UQCC1 Uncharacterized protein, Gallus gallus [Q5ZIZ3]

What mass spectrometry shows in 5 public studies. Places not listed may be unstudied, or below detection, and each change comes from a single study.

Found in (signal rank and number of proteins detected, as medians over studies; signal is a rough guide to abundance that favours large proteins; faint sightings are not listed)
• chondrogenic micromass culture  #2100 of 5900 (1 study)
• midbrain  #2800 of 5800 (1 study)
• brain  #3100 of 6300 (1 study)
• DT40 cells  #2500 of 4100 (1 study)

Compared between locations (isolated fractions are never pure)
• migrasomes (trypsin) vs cell body [Gallus gallus embryo cells]: 1.8-fold higher (n=2)